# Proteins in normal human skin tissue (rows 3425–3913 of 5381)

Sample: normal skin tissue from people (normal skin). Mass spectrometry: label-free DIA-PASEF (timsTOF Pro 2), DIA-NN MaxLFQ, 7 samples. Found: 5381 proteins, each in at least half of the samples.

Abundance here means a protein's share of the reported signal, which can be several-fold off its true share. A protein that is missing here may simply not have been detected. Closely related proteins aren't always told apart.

| rank | symbol | amount (ppm) | detected in |
| --- | --- | --- | --- |
| 3425 | TMEM263 | 32 | 7/7 |
| 3426 | STX17 | 32 | 5/7 |
| 3427 | PSMD10 | 32 | 6/7 |
| 3428 | THBD | 32 | 6/7 |
| 3429 | CADM1 | 32 | 6/7 |
| 3430 | TXLNA | 32 | 7/7 |
| 3431 | SMARCD2 | 32 | 7/7 |
| 3432 | CDK9 | 32 | 6/7 |
| 3433 | PYCR3 | 32 | 7/7 |
| 3434 | UBE3C | 32 | 6/7 |
| 3435 | MXRA5 | 32 | 7/7 |
| 3436 | FMNL1 | 32 | 7/7 |
| 3437 | TM7SF2 | 32 | 6/7 |
| 3438 | MMS19 | 32 | 6/7 |
| 3439 | SAT2 | 32 | 6/7 |
| 3440 | MRPL37 | 32 | 7/7 |
| 3441 | AKAP13 | 32 | 7/7 |
| 3442 | BBOX1 | 32 | 7/7 |
| 3443 | MAP1LC3B2/MAP1LC3B | 32 | 6/7 |
| 3444 | NR3C1 | 32 | 7/7 |
| 3445 | GGA1 | 32 | 7/7 |
| 3446 | VIPAS39 | 32 | 6/7 |
| 3447 | NUP133 | 32 | 7/7 |
| 3448 | RAB12 | 32 | 7/7 |
| 3449 | INPP1 | 32 | 7/7 |
| 3450 | FRMD8 | 32 | 6/7 |
| 3451 | EP300 | 32 | 6/7 |
| 3452 | LTN1 | 32 | 7/7 |
| 3453 | PRP4K | 32 | 6/7 |
| 3454 | EXOC8 | 32 | 7/7 |
| 3455 | DIP2A | 32 | 7/7 |
| 3456 | EXOSC4 | 32 | 7/7 |
| 3457 | STXBP1 | 32 | 7/7 |
| 3458 | TMEM192 | 32 | 6/7 |
| 3459 | VTI1A | 32 | 4/7 |
| 3460 | SLC38A7 | 32 | 7/7 |
| 3461 | CHP1 | 32 | 7/7 |
| 3462 | BNIP1 | 32 | 6/7 |
| 3463 | GET4 | 32 | 4/7 |
| 3464 | ADO | 32 | 7/7 |
| 3465 | SYVN1 | 32 | 7/7 |
| 3466 | SEMA3C | 32 | 6/7 |
| 3467 | GOPC | 32 | 6/7 |
| 3468 | TYRP1 | 32 | 6/7 |
| 3469 | FIP1L1 | 32 | 7/7 |
| 3470 | MPRIP | 32 | 7/7 |
| 3471 | HK2 | 31 | 7/7 |
| 3472 | ALDH5A1 | 31 | 7/7 |
| 3473 | ALG2 | 31 | 7/7 |
| 3474 | MFAP4 | 31 | 6/7 |
| 3475 | AACS | 31 | 7/7 |
| 3476 | ADH7 | 31 | 5/7 |
| 3477 | MKRN2 | 31 | 7/7 |
| 3478 | TRAPPC5 | 31 | 6/7 |
| 3479 | FHIP2A | 31 | 7/7 |
| 3480 | TBC1D4 | 31 | 7/7 |
| 3481 | PPIL3 | 31 | 7/7 |
| 3482 | ERBB2 | 31 | 6/7 |
| 3483 | DHX36 | 31 | 6/7 |
| 3484 | RBM10 | 31 | 7/7 |
| 3485 | BCKDHA | 31 | 7/7 |
| 3486 | TPRKB | 31 | 7/7 |
| 3487 | FBXO22 | 31 | 6/7 |
| 3488 | VCPIP1 | 31 | 7/7 |
| 3489 | RING1 | 31 | 7/7 |
| 3490 | ANO6 | 31 | 7/7 |
| 3491 | ALG10B | 31 | 6/7 |
| 3492 | TFAM | 31 | 7/7 |
| 3493 | PTPN12 | 31 | 6/7 |
| 3494 | RPS26 | 31 | 5/7 |
| 3495 | EEF2K | 31 | 7/7 |
| 3496 | NAB1 | 31 | 6/7 |
| 3497 | RASA1 | 31 | 7/7 |
| 3498 | DUSP12 | 31 | 7/7 |
| 3499 | PIK3C3 | 31 | 6/7 |
| 3500 | MYO5A | 31 | 7/7 |
| 3501 | ITPRID2 | 31 | 7/7 |
| 3502 | LANCL2 | 31 | 7/7 |
| 3503 | TMOD1 | 31 | 7/7 |
| 3504 | GTPBP4 | 31 | 6/7 |
| 3505 | COL5A2 | 31 | 6/7 |
| 3506 | TP53I11 | 31 | 7/7 |
| 3507 | L2HGDH | 31 | 7/7 |
| 3508 | TRPM4 | 31 | 6/7 |
| 3509 | SMPD4 | 31 | 7/7 |
| 3510 | NARS2 | 31 | 7/7 |
| 3511 | TPRG1 | 31 | 7/7 |
| 3512 | GDA | 31 | 5/7 |
| 3513 | PLCG2 | 31 | 6/7 |
| 3514 | ECHDC3 | 31 | 5/7 |
| 3515 | TMEM40 | 31 | 5/7 |
| 3516 | EVL | 31 | 6/7 |
| 3517 | TOR1A | 31 | 6/7 |
| 3518 | LMO7 | 31 | 7/7 |
| 3519 | CIAO3 | 31 | 7/7 |
| 3520 | VAC14 | 31 | 7/7 |
| 3521 | RBM22 | 30 | 6/7 |
| 3522 | NGFR | 30 | 7/7 |
| 3523 | CWF19L1 | 30 | 6/7 |
| 3524 | AMPH | 30 | 7/7 |
| 3525 | AKT1 | 30 | 6/7 |
| 3526 | IMPDH1 | 30 | 7/7 |
| 3527 | YTHDC2 | 30 | 7/7 |
| 3528 | IFIT3 | 30 | 6/7 |
| 3529 | STK3 | 30 | 7/7 |
| 3530 | DNAJC9 | 30 | 6/7 |
| 3531 | SRP19 | 30 | 6/7 |
| 3532 | LMF2 | 30 | 7/7 |
| 3533 | POLDIP3 | 30 | 6/7 |
| 3534 | ASAP1 | 30 | 7/7 |
| 3535 | PLXND1 | 30 | 7/7 |
| 3536 | POLDIP2 | 30 | 6/7 |
| 3537 | PEX16 | 30 | 6/7 |
| 3538 | DOCK11 | 30 | 7/7 |
| 3539 | C12orf57 | 30 | 6/7 |
| 3540 | PUM1 | 30 | 7/7 |
| 3541 | LACTB2 | 30 | 7/7 |
| 3542 | CDS2 | 30 | 7/7 |
| 3543 | TMPRSS11D | 30 | 4/7 |
| 3544 | FBXL8 | 30 | 6/7 |
| 3545 | AGO2 | 30 | 6/7 |
| 3546 | DCUN1D1 | 30 | 6/7 |
| 3547 | EFNB1 | 30 | 6/7 |
| 3548 | VWA8 | 30 | 7/7 |
| 3549 | MAPK9 | 30 | 7/7 |
| 3550 | SEC62 | 30 | 7/7 |
| 3551 | IGKV6D-21 | 30 | 7/7 |
| 3552 | POLR2A | 30 | 7/7 |
| 3553 | NMNAT1 | 30 | 6/7 |
| 3554 | MRPS31 | 30 | 6/7 |
| 3555 | CPD | 30 | 7/7 |
| 3556 | BICDL2 | 30 | 6/7 |
| 3557 | CERT1 | 30 | 7/7 |
| 3558 | PPP1R2/PPP1R2B | 30 | 7/7 |
| 3559 | NCDN | 30 | 7/7 |
| 3560 | RICTOR | 30 | 7/7 |
| 3561 | MEMO1 | 30 | 6/7 |
| 3562 | PPIG | 30 | 6/7 |
| 3563 | ARHGEF37 | 30 | 7/7 |
| 3564 | CHI3L1 | 30 | 6/7 |
| 3565 | NAAA | 30 | 7/7 |
| 3566 | CRNKL1 | 30 | 7/7 |
| 3567 | ZSWIM8 | 30 | 7/7 |
| 3568 | ATP5MF | 30 | 5/7 |
| 3569 | EMC4 | 30 | 6/7 |
| 3570 | L1CAM | 30 | 7/7 |
| 3571 | LIPE | 30 | 5/7 |
| 3572 | PPBP | 30 | 7/7 |
| 3573 | BPNT2 | 30 | 7/7 |
| 3574 | RAB8A | 30 | 7/7 |
| 3575 | ACSS3 | 30 | 7/7 |
| 3576 | AHCTF1 | 30 | 7/7 |
| 3577 | MCM4 | 30 | 7/7 |
| 3578 | YME1L1 | 30 | 7/7 |
| 3579 | ARFGAP3 | 30 | 6/7 |
| 3580 | LSM4 | 30 | 7/7 |
| 3581 | GOLGA5 | 30 | 7/7 |
| 3582 | C2CD5 | 29 | 7/7 |
| 3583 | SYNJ2BP | 29 | 7/7 |
| 3584 | UTP4 | 29 | 6/7 |
| 3585 | NMT1 | 29 | 7/7 |
| 3586 | NEBL | 29 | 7/7 |
| 3587 | STX8 | 29 | 6/7 |
| 3588 | GHDC | 29 | 7/7 |
| 3589 | SDK1 | 29 | 7/7 |
| 3590 | NOTCH3 | 29 | 6/7 |
| 3591 | WDR3 | 29 | 6/7 |
| 3592 | ARSB | 29 | 7/7 |
| 3593 | TM9SF1 | 29 | 6/7 |
| 3594 | SEL1L | 29 | 6/7 |
| 3595 | CLCA4 | 29 | 5/7 |
| 3596 | OSBPL1A | 29 | 7/7 |
| 3597 | NUMBL | 29 | 7/7 |
| 3598 | HGH1 | 29 | 5/7 |
| 3599 | PI4KB | 29 | 7/7 |
| 3600 | SIRT3 | 29 | 6/7 |
| 3601 | PRRC2A | 29 | 7/7 |
| 3602 | LUC7L3 | 29 | 6/7 |
| 3603 | CDC123 | 29 | 7/7 |
| 3604 | HDGFL2 | 29 | 7/7 |
| 3605 | LRPAP1 | 29 | 7/7 |
| 3606 | RBFOX2/RBFOX1 | 29 | 5/7 |
| 3607 | CPT2 | 29 | 7/7 |
| 3608 | XPNPEP2 | 29 | 6/7 |
| 3609 | RUFY2 | 29 | 6/7 |
| 3610 | GTF3C1 | 29 | 6/7 |
| 3611 | DDHD2 | 29 | 7/7 |
| 3612 | SARM1 | 29 | 7/7 |
| 3613 | MRPL24 | 29 | 6/7 |
| 3614 | THG1L | 29 | 7/7 |
| 3615 | IGSF3 | 29 | 7/7 |
| 3616 | RNASE7 | 29 | 6/7 |
| 3617 | DEF6 | 29 | 6/7 |
| 3618 | AFG2B | 29 | 6/7 |
| 3619 | RTF1 | 29 | 7/7 |
| 3620 | ELP5 | 29 | 5/7 |
| 3621 | IGLV3-21 | 29 | 6/7 |
| 3622 | PQBP1 | 29 | 6/7 |
| 3623 | SERPINE2 | 29 | 6/7 |
| 3624 | DST | 29 | 7/7 |
| 3625 | DMAC2L | 29 | 7/7 |
| 3626 | MTMR3 | 29 | 6/7 |
| 3627 | PARP4 | 29 | 7/7 |
| 3628 | RAVER1 | 29 | 6/7 |
| 3629 | IKBKB | 29 | 7/7 |
| 3630 | TMEM79 | 29 | 5/7 |
| 3631 | Uncharacterized | 29 | 6/7 |
| 3632 | PLD2 | 29 | 7/7 |
| 3633 | CCDC9 | 29 | 6/7 |
| 3634 | SNX7 | 29 | 7/7 |
| 3635 | HLA-DMB | 29 | 7/7 |
| 3636 | GNPAT | 29 | 7/7 |
| 3637 | MAPKAPK2 | 29 | 6/7 |
| 3638 | SLC25A10 | 29 | 6/7 |
| 3639 | MRPS28 | 29 | 7/7 |
| 3640 | GCC1 | 29 | 6/7 |
| 3641 | UFSP2 | 29 | 7/7 |
| 3642 | PTPN13 | 29 | 7/7 |
| 3643 | DSC2 | 29 | 6/7 |
| 3644 | STARD5 | 29 | 5/7 |
| 3645 | MIPEP | 29 | 7/7 |
| 3646 | NCBP3 | 29 | 6/7 |
| 3647 | DOCK8 | 29 | 6/7 |
| 3648 | MRPL2 | 29 | 6/7 |
| 3649 | GAL3ST4 | 29 | 5/7 |
| 3650 | NEMF | 29 | 7/7 |
| 3651 | DHX38 | 29 | 6/7 |
| 3652 | YIPF6 | 29 | 6/7 |
| 3653 | EXOSC8 | 29 | 7/7 |
| 3654 | LRRC15 | 28 | 5/7 |
| 3655 | ALDH1A3 | 28 | 7/7 |
| 3656 | CGN | 28 | 7/7 |
| 3657 | MSH6 | 28 | 6/7 |
| 3658 | CRELD1 | 28 | 7/7 |
| 3659 | SBNO1 | 28 | 7/7 |
| 3660 | MRPS23 | 28 | 6/7 |
| 3661 | DPP9 | 28 | 7/7 |
| 3662 | RAE1 | 28 | 7/7 |
| 3663 | LSM14A | 28 | 6/7 |
| 3664 | SCARA5 | 28 | 7/7 |
| 3665 | RXRA | 28 | 6/7 |
| 3666 | CDC73 | 28 | 7/7 |
| 3667 | DUOX1 | 28 | 6/7 |
| 3668 | SLIT3 | 28 | 7/7 |
| 3669 | SEC24B | 28 | 7/7 |
| 3670 | RECQL5 | 28 | 6/7 |
| 3671 | ALG1 | 28 | 7/7 |
| 3672 | SDC4 | 28 | 7/7 |
| 3673 | TRMT112 | 28 | 6/7 |
| 3674 | COPS7B | 28 | 7/7 |
| 3675 | STX10 | 28 | 6/7 |
| 3676 | SETD3 | 28 | 6/7 |
| 3677 | CSNK1G3 | 28 | 6/7 |
| 3678 | CTR9 | 28 | 6/7 |
| 3679 | ALDH1L1 | 28 | 5/7 |
| 3680 | ANK1 | 28 | 7/7 |
| 3681 | BRCC3 | 28 | 6/7 |
| 3682 | PPWD1 | 28 | 7/7 |
| 3683 | TBRG4 | 28 | 6/7 |
| 3684 | NRBP1 | 28 | 7/7 |
| 3685 | IL1RAP | 28 | 7/7 |
| 3686 | CRYBG3 | 28 | 6/7 |
| 3687 | DFFA | 28 | 6/7 |
| 3688 | STK38L | 28 | 7/7 |
| 3689 | SAFB2 | 28 | 7/7 |
| 3690 | ARMCX1 | 28 | 7/7 |
| 3691 | TMEM11 | 28 | 6/7 |
| 3692 | PHIP | 28 | 7/7 |
| 3693 | DHRS9 | 28 | 7/7 |
| 3694 | ERCC3 | 28 | 6/7 |
| 3695 | FRG1 | 28 | 7/7 |
| 3696 | HLA-F | 28 | 7/7 |
| 3697 | DDX41 | 28 | 7/7 |
| 3698 | TMEM30A | 28 | 7/7 |
| 3699 | ITSN2 | 28 | 6/7 |
| 3700 | YY1 | 28 | 7/7 |
| 3701 | NUMB | 28 | 6/7 |
| 3702 | PRPSAP1 | 28 | 6/7 |
| 3703 | MINDY3 | 28 | 5/7 |
| 3704 | HGSNAT | 28 | 7/7 |
| 3705 | CSTF1 | 28 | 6/7 |
| 3706 | CNPY4 | 28 | 7/7 |
| 3707 | PREX1 | 28 | 7/7 |
| 3708 | SLC25A22 | 28 | 6/7 |
| 3709 | RABEP1 | 28 | 7/7 |
| 3710 | ADAMTSL4 | 28 | 7/7 |
| 3711 | CBX1 | 28 | 7/7 |
| 3712 | EIF2AK2 | 28 | 6/7 |
| 3713 | NEU2 | 28 | 6/7 |
| 3714 | LY75 | 28 | 6/7 |
| 3715 | TFAP2A | 28 | 6/7 |
| 3716 | SMTN | 28 | 7/7 |
| 3717 | ALG9 | 28 | 7/7 |
| 3718 | UEVLD | 28 | 6/7 |
| 3719 | SIRT5 | 28 | 7/7 |
| 3720 | PPP1R18 | 28 | 7/7 |
| 3721 | LOX | 28 | 5/7 |
| 3722 | EPB41 | 28 | 7/7 |
| 3723 | EARS2 | 27 | 6/7 |
| 3724 | POGZ | 27 | 6/7 |
| 3725 | IRAK4 | 27 | 6/7 |
| 3726 | IPO11 | 27 | 7/7 |
| 3727 | MTHFS | 27 | 7/7 |
| 3728 | FKBP8 | 27 | 6/7 |
| 3729 | CDH11 | 27 | 7/7 |
| 3730 | FN3K | 27 | 7/7 |
| 3731 | NAA50 | 27 | 6/7 |
| 3732 | SLC25A20 | 27 | 7/7 |
| 3733 | IGLV2-18 | 27 | 4/7 |
| 3734 | GLE1 | 27 | 6/7 |
| 3735 | FOCAD | 27 | 7/7 |
| 3736 | PIGT | 27 | 7/7 |
| 3737 | WASH3P | 27 | 6/7 |
| 3738 | YIPF5 | 27 | 7/7 |
| 3739 | RAI14 | 27 | 7/7 |
| 3740 | NUP54 | 27 | 7/7 |
| 3741 | MRPL49 | 27 | 7/7 |
| 3742 | CPSF2 | 27 | 7/7 |
| 3743 | MTM1 | 27 | 6/7 |
| 3744 | WASHC3 | 27 | 7/7 |
| 3745 | MPZL2 | 27 | 6/7 |
| 3746 | KDM1A | 27 | 6/7 |
| 3747 | ACSS1 | 27 | 7/7 |
| 3748 | MARCKSL1 | 27 | 7/7 |
| 3749 | FMNL3 | 27 | 6/7 |
| 3750 | RPTOR | 27 | 7/7 |
| 3751 | ULK3 | 27 | 6/7 |
| 3752 | ZCCHC8 | 27 | 6/7 |
| 3753 | MMRN2 | 27 | 7/7 |
| 3754 | GALNT2 | 27 | 6/7 |
| 3755 | FLAD1 | 27 | 6/7 |
| 3756 | TSPAN15 | 27 | 6/7 |
| 3757 | SPATS2L | 27 | 6/7 |
| 3758 | PIGK | 27 | 7/7 |
| 3759 | PTPRG | 27 | 7/7 |
| 3760 | SLC30A1 | 27 | 7/7 |
| 3761 | TERF2IP | 27 | 5/7 |
| 3762 | XRN2 | 27 | 6/7 |
| 3763 | PMP2 | 27 | 5/7 |
| 3764 | NUDT9 | 27 | 7/7 |
| 3765 | THUMPD3 | 27 | 6/7 |
| 3766 | REL | 27 | 6/7 |
| 3767 | BCCIP | 27 | 7/7 |
| 3768 | YOD1 | 27 | 5/7 |
| 3769 | PNPO | 27 | 5/7 |
| 3770 | GCDH | 27 | 6/7 |
| 3771 | HMCN2 | 27 | 6/7 |
| 3772 | YKT6 | 27 | 6/7 |
| 3773 | NECAP1 | 27 | 5/7 |
| 3774 | ENOSF1 | 27 | 6/7 |
| 3775 | TRIM56 | 27 | 7/7 |
| 3776 | PDE2A | 27 | 6/7 |
| 3777 | GSK3A | 27 | 6/7 |
| 3778 | AAK1 | 27 | 7/7 |
| 3779 | STAMBP | 27 | 6/7 |
| 3780 | MAP7 | 27 | 6/7 |
| 3781 | CADM3 | 27 | 6/7 |
| 3782 | THSD7A | 27 | 6/7 |
| 3783 | RRM2B | 27 | 7/7 |
| 3784 | BIN3 | 27 | 6/7 |
| 3785 | HMGA1 | 27 | 4/7 |
| 3786 | AP1S2 | 27 | 6/7 |
| 3787 | RBM47 | 27 | 7/7 |
| 3788 | RBMS1 | 27 | 6/7 |
| 3789 | SIPA1 | 27 | 7/7 |
| 3790 | TRIO | 27 | 7/7 |
| 3791 | ACER1 | 27 | 6/7 |
| 3792 | CMBL | 27 | 6/7 |
| 3793 | CTDP1 | 27 | 6/7 |
| 3794 | GALT | 27 | 7/7 |
| 3795 | ELP2 | 27 | 7/7 |
| 3796 | SHPK | 27 | 7/7 |
| 3797 | NUP62 | 27 | 7/7 |
| 3798 | TRAM1 | 27 | 7/7 |
| 3799 | HSF1 | 26 | 6/7 |
| 3800 | TRAF6 | 26 | 7/7 |
| 3801 | ENPP1 | 26 | 6/7 |
| 3802 | AAMP | 26 | 7/7 |
| 3803 | HSPB7 | 26 | 4/7 |
| 3804 | ANKRD13A | 26 | 7/7 |
| 3805 | XAB2 | 26 | 7/7 |
| 3806 | TGFBRAP1 | 26 | 7/7 |
| 3807 | ABCB7 | 26 | 6/7 |
| 3808 | GIMAP1 | 26 | 7/7 |
| 3809 | MAP2K1 | 26 | 7/7 |
| 3810 | BUD31 | 26 | 7/7 |
| 3811 | PIN4 | 26 | 6/7 |
| 3812 | CD209 | 26 | 6/7 |
| 3813 | DIMT1 | 26 | 7/7 |
| 3814 | PTCD3 | 26 | 6/7 |
| 3815 | CLIP2 | 26 | 7/7 |
| 3816 | ZMPSTE24 | 26 | 7/7 |
| 3817 | F11 | 26 | 6/7 |
| 3818 | PLEKHA1 | 26 | 7/7 |
| 3819 | DAAM1 | 26 | 6/7 |
| 3820 | TPRG1L | 26 | 7/7 |
| 3821 | PRKD1 | 26 | 6/7 |
| 3822 | GLMN | 26 | 6/7 |
| 3823 | ZZEF1 | 26 | 7/7 |
| 3824 | PLCH1 | 26 | 5/7 |
| 3825 | ARHGEF2 | 26 | 6/7 |
| 3826 | MFSD6 | 26 | 6/7 |
| 3827 | CRABP1 | 26 | 7/7 |
| 3828 | PPT1 | 26 | 6/7 |
| 3829 | HK3 | 26 | 7/7 |
| 3830 | POLR2G | 26 | 7/7 |
| 3831 | TRAPPC11 | 26 | 6/7 |
| 3832 | AVEN | 26 | 7/7 |
| 3833 | FHOD1 | 26 | 7/7 |
| 3834 | UBL4A | 26 | 6/7 |
| 3835 | MRPL41 | 26 | 5/7 |
| 3836 | LSG1 | 26 | 7/7 |
| 3837 | FCGR3A | 26 | 7/7 |
| 3838 | NCF2 | 26 | 7/7 |
| 3839 | PTP4A1 | 26 | 6/7 |
| 3840 | PPP1R8 | 26 | 7/7 |
| 3841 | UTP20 | 26 | 7/7 |
| 3842 | TRIP4 | 26 | 6/7 |
| 3843 | BTD | 26 | 6/7 |
| 3844 | MRPL11 | 26 | 7/7 |
| 3845 | TTC19 | 26 | 7/7 |
| 3846 | COX19 | 26 | 6/7 |
| 3847 | PAMR1 | 26 | 7/7 |
| 3848 | RNF31 | 26 | 6/7 |
| 3849 | VPS51 | 26 | 7/7 |
| 3850 | PPP1R21 | 26 | 7/7 |
| 3851 | NUP35 | 26 | 7/7 |
| 3852 | SETMAR | 26 | 6/7 |
| 3853 | LSAMP | 26 | 6/7 |
| 3854 | WDR7 | 26 | 7/7 |
| 3855 | ITGA9 | 26 | 6/7 |
| 3856 | TAPBPL | 26 | 6/7 |
| 3857 | TBL3 | 26 | 6/7 |
| 3858 | NFKB2 | 26 | 7/7 |
| 3859 | MELTF | 26 | 6/7 |
| 3860 | RNF20 | 26 | 7/7 |
| 3861 | GGCX | 26 | 7/7 |
| 3862 | MOCS3 | 26 | 7/7 |
| 3863 | ABHD12 | 26 | 6/7 |
| 3864 | PYROXD2 | 26 | 7/7 |
| 3865 | NFKB1 | 26 | 7/7 |
| 3866 | GPR107 | 26 | 7/7 |
| 3867 | GSTM1 | 26 | 5/7 |
| 3868 | ABCD3 | 26 | 7/7 |
| 3869 | NCF4 | 26 | 6/7 |
| 3870 | PIP4P2 | 26 | 7/7 |
| 3871 | PPIE | 26 | 6/7 |
| 3872 | PLA2G15 | 26 | 6/7 |
| 3873 | TRIM22 | 26 | 5/7 |
| 3874 | CEBPB | 26 | 5/7 |
| 3875 | LRCH3 | 26 | 7/7 |
| 3876 | BCAS3 | 26 | 7/7 |
| 3877 | TRIM5 | 26 | 6/7 |
| 3878 | ISCU | 26 | 7/7 |
| 3879 | PEAK1 | 25 | 7/7 |
| 3880 | ALOX12 | 25 | 7/7 |
| 3881 | RAPH1 | 25 | 6/7 |
| 3882 | TMEM104 | 25 | 6/7 |
| 3883 | IKBIP | 25 | 6/7 |
| 3884 | PRPF31 | 25 | 6/7 |
| 3885 | GAS7 | 25 | 7/7 |
| 3886 | TXNL4A | 25 | 7/7 |
| 3887 | ERLEC1 | 25 | 7/7 |
| 3888 | KIAA2013 | 25 | 7/7 |
| 3889 | NELFA | 25 | 6/7 |
| 3890 | CSNK2A1 | 25 | 6/7 |
| 3891 | MRPL50 | 25 | 6/7 |
| 3892 | PKP4 | 25 | 7/7 |
| 3893 | RFC5 | 25 | 7/7 |
| 3894 | XPO4 | 25 | 6/7 |
| 3895 | CDC16 | 25 | 7/7 |
| 3896 | CFHR4 | 25 | 6/7 |
| 3897 | NRP2 | 25 | 7/7 |
| 3898 | PRG4 | 25 | 5/7 |
| 3899 | PPM1B | 25 | 7/7 |
| 3900 | TOMM34 | 25 | 7/7 |
| 3901 | KDM3B | 25 | 7/7 |
| 3902 | SLC15A4 | 25 | 6/7 |
| 3903 | PTPRS | 25 | 7/7 |
| 3904 | WLS | 25 | 6/7 |
| 3905 | RANBP3 | 25 | 7/7 |
| 3906 | SLC33A1 | 25 | 7/7 |
| 3907 | NELFE | 25 | 6/7 |
| 3908 | SCIN | 25 | 7/7 |
| 3909 | PARN | 25 | 6/7 |
| 3910 | ITPR2 | 25 | 7/7 |
| 3911 | ANAPC4 | 25 | 7/7 |
| 3912 | AGPS | 25 | 7/7 |
| 3913 | CHMP4A | 25 | 7/7 |